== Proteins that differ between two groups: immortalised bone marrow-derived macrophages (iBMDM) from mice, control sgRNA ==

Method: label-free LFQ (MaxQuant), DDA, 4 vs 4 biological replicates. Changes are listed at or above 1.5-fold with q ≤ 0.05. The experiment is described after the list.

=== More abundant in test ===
• Ptgs2: 26-fold, 4/4 agree
• Cd69: 11-fold, 4/4 agree
• Acod1: 7.9-fold, 4/4 agree
• Irf7: 3.6-fold, 4/4 agree
• Rbbp5: 3.6-fold, 3/3 agree
• Clec4d: 3.5-fold, 4/4 agree
• Helz2: 3.4-fold, 4/4 agree
• Tnfrsf1b: 3.3-fold, 4/4 agree
• Ifi204: 3.2-fold, 4/4 agree
• Gpr84: 3.1-fold, 4/4 agree
• Isg15: 3-fold, 4/4 agree
• Lrrc8d: 3-fold, 4/4 agree
• Slc15a3: 3-fold, 4/4 agree
• Mmp12: 3-fold, 4/4 agree
• Dapk1: 2.9-fold, 2/2 agree
• Ifit2: 2.9-fold, 3/3 agree
• Traf1: 2.9-fold, 4/4 agree
• Nadk: 2.8-fold, 4/4 agree
• Fcgr2: 2.8-fold, 4/4 agree
• Lrrc25: 2.8-fold, 4/4 agree
• Sqstm1: 2.8-fold, 4/4 agree
• Pilra: 2.8-fold, 4/4 agree
• Alas1: 2.7-fold, 4/4 agree
• Cebpb: 2.7-fold, 4/4 agree
• Oasl1: 2.5-fold, 4/4 agree
• Cpd: 2.5-fold, 4/4 agree
• Ifit3: 2.5-fold, 4/4 agree
• Parp14: 2.4-fold, 4/4 agree
• Ifit1: 2.4-fold, 4/4 agree
• Ifitm3: 2.4-fold, 4/4 agree
• Mtg1: 2.4-fold, 2/2 agree
• Isg20: 2.3-fold, 4/4 agree
• Rel: 2.2-fold, 4/4 agree
• Rilpl2: 2.2-fold, 4/4 agree
• Parp12: 2.2-fold, 4/4 agree
• Hmox1: 2.2-fold, 4/4 agree
• Icam1: 2.1-fold, 4/4 agree
• Cdkal1: 2.1-fold, 4/4 agree
• Tnip1: 2.1-fold, 4/4 agree
• Filip1l: 2.1-fold, 4/4 agree
• Irak2: 2.1-fold, 4/4 agree
• Tmed3: 2-fold, 4/4 agree
• Ehd1: 2-fold, 4/4 agree
• Dhx58: 2-fold, 4/4 agree
• Igsf6: 2-fold, 4/4 agree
• Herpud1: 2-fold, 4/4 agree
• Lgals8: 2-fold, 4/4 agree
• Cd14: 2-fold, 4/4 agree
• Junb: 2-fold, 4/4 agree
• Irgm1: 1.9-fold, 4/4 agree
• Tlr2: 1.9-fold, 4/4 agree
• Nlrp3: 1.9-fold, 4/4 agree
• Ece1: 1.8-fold, 4/4 agree
• Itga5: 1.8-fold, 4/4 agree
• Ldlr: 1.8-fold, 4/4 agree
• Ptprj: 1.8-fold, 4/4 agree
• Nmes1: 1.8-fold, 4/4 agree
• Ccl9: 1.8-fold, 4/4 agree
• Samd9l: 1.8-fold, 4/4 agree
• Edil3: 1.8-fold, 4/4 agree
• Tap1: 1.8-fold, 4/4 agree
• Rnf213: 1.8-fold, 4/4 agree
• Nfkb1: 1.8-fold, 4/4 agree
• Tmbim6: 1.8-fold, 4/4 agree
• Ifih1: 1.8-fold, 4/4 agree
• Lgals9: 1.8-fold, 4/4 agree
• Fcer1g: 1.7-fold, 3/3 agree
• Parp9: 1.7-fold, 4/4 agree
• Cpeb4: 1.7-fold, 4/4 agree
• Scarb1: 1.7-fold, 4/4 agree
• Sp100: 1.7-fold, 4/4 agree
• Cd72: 1.7-fold, 4/4 agree
• Rnf149: 1.7-fold, 4/4 agree
• Tlr9: 1.7-fold, 4/4 agree
• Ccdc88a: 1.7-fold, 4/4 agree
• Irak3: 1.7-fold, 4/4 agree
• Fyb1: 1.7-fold, 4/4 agree
• Isg20l2: 1.7-fold, 4/4 agree
• Cmpk2: 1.7-fold, 4/4 agree
• Mpeg1: 1.7-fold, 4/4 agree
• Slc4a7: 1.7-fold, 4/4 agree
• Lamc1: 1.6-fold, 4/4 agree
• Fndc3a: 1.6-fold, 4/4 agree
• Zfp36l1: 1.6-fold, 4/4 agree
• Il1rn: 1.6-fold, 4/4 agree
• Plaur: 1.6-fold, 4/4 agree
• Unc93b1: 1.6-fold, 4/4 agree
• Cln3: 1.6-fold, 4/4 agree
• Smg8: 1.6-fold, 4/4 agree
• Slc2a6: 1.6-fold, 4/4 agree
• Fth1: 1.6-fold, 4/4 agree
• Tor3a: 1.6-fold, 4/4 agree
• Spryd7: 1.6-fold, 4/4 agree
• Ccdc86: 1.6-fold, 4/4 agree
• Ifrd1: 1.6-fold, 4/4 agree
• Srpra: 1.6-fold, 4/4 agree
• Selenos: 1.6-fold, 4/4 agree
• Prag1: 1.6-fold, 4/4 agree
• Msr1: 1.5-fold, 4/4 agree
• Zeb2: 1.5-fold, 4/4 agree
• Xaf1: 1.5-fold, 4/4 agree
• Hck: 1.5-fold, 4/4 agree
• Lss: 1.5-fold, 4/4 agree
• Nrp2: 1.5-fold, 4/4 agree
• Notch2: 1.5-fold, 4/4 agree
• Sod2: 1.5-fold, 4/4 agree
• Riox2: 1.5-fold, 4/4 agree
• Slu7: 1.5-fold, 4/4 agree
• Dst: 1.5-fold, 4/4 agree

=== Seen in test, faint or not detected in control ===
• Il1a: 4/4 replicates
• Il1b: 4/4 replicates
• Dcp2: 4/4 replicates
• Hsd17b8: 4/4 replicates
• Rdh13: 4/4 replicates
• Fosl2: 4/4 replicates
• Tbc1d10b: 4/4 replicates
• Nktr: 4/4 replicates
• Cd40: 4/4 replicates
• Ap4m1: 4/4 replicates
• Q99LU8 – Uncharacterized protein C6orf62 homolog: 4/4 replicates
• Mrps26: 4/4 replicates
• Dph5: 4/4 replicates
• Fnbp4: 4/4 replicates
• Nfkbiz: 4/4 replicates
• Ccdc127: 4/4 replicates
• Tmf1: 4/4 replicates
• H2-Ab1: 4/4 replicates
• Chst14: 4/4 replicates
• Pitpnm1: 4/4 replicates
• Il4i1: 4/4 replicates
• Acad8: 4/4 replicates

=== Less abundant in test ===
• Polr2m: 2.5-fold, 3/3 agree
• Necap2: 2.2-fold, 2/2 agree
• Renbp: 2.1-fold, 4/4 agree
• Nectin1: 2-fold, 4/4 agree
• Xdh: 2-fold, 3/3 agree
• Gstt3: 1.9-fold, 4/4 agree
• Commd1: 1.9-fold, 4/4 agree
• Hpgds: 1.9-fold, 4/4 agree
• Septin6: 1.9-fold, 4/4 agree
• Gga2: 1.9-fold, 4/4 agree
• Hdac4: 1.8-fold, 4/4 agree
• Angptl2: 1.8-fold, 4/4 agree
• Pex39: 1.8-fold, 4/4 agree
• Gnptg: 1.8-fold, 4/4 agree
• Tceanc2: 1.7-fold, 4/4 agree
• Abhd4: 1.7-fold, 4/4 agree
• Tacc3: 1.7-fold, 2/2 agree
• Baiap2: 1.7-fold, 4/4 agree
• Flna: 1.7-fold, 4/4 agree
• Polr2g: 1.7-fold, 4/4 agree
• Nfatc1: 1.7-fold, 4/4 agree
• Pdcd10: 1.7-fold, 4/4 agree
• Ankrd44: 1.7-fold, 4/4 agree
• Csf1r: 1.6-fold, 4/4 agree
• Plau: 1.6-fold, 4/4 agree
• Chid1: 1.6-fold, 4/4 agree
• Birc5: 1.6-fold, 4/4 agree
• Hspb7: 1.6-fold, 4/4 agree
• Ssr3: 1.6-fold, 3/3 agree
• Adat1: 1.6-fold, 4/4 agree
• Dnase2: 1.6-fold, 4/4 agree
• Wdr89: 1.6-fold, 4/4 agree
• Fam107b: 1.6-fold, 4/4 agree
• Acap2: 1.6-fold, 4/4 agree
• Evl: 1.6-fold, 4/4 agree
• Ndrg1: 1.6-fold, 4/4 agree
• Coq7: 1.6-fold, 4/4 agree
• Elp3: 1.5-fold, 4/4 agree
• Gstm1: 1.5-fold, 4/4 agree
• Rtf2: 1.5-fold, 4/4 agree
• Ppp6r2: 1.5-fold, 3/3 agree
• Man2b1: 1.5-fold, 4/4 agree
• Nfic: 1.5-fold, 4/4 agree
• Tnfaip8l2: 1.5-fold, 4/4 agree
• Mccc1: 1.5-fold, 4/4 agree
• Fam136a: 1.5-fold, 4/4 agree
• Prrc1: 1.5-fold, 4/4 agree
• Prkra: 1.5-fold, 4/4 agree
• Nfkbib: 1.5-fold, 4/4 agree
• Tcf3: 1.5-fold, 4/4 agree
• Osgep: 1.5-fold, 4/4 agree

The two groups: LPS (12 h) vs untreated. Control immortalised mouse bone marrow-derived macrophages, which express Cas9 and a guide RNA against GFP, were stimulated with 100 ng/ml lipopolysaccharide (LPS) for 12 hours. LPS activates Toll-like receptor 4, leading to NF-kB-driven inflammatory gene expression. It also leads to type I interferon production, and the interferon then induces interferon-stimulated genes.

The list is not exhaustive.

Inflammatory proteins such as COX-2, CD69, TRAF1, C/EBP-beta and CD40 increase, and interleukin-1 alpha and beta were detected only after stimulation. Interferon-stimulated proteins are also up, including IRF7, ISG15, IFIT2, IFIT3, IFI204 and HELZ2. The CSF-1 receptor and the mitotic proteins survivin (BIRC5) and TACC3 are modestly lower.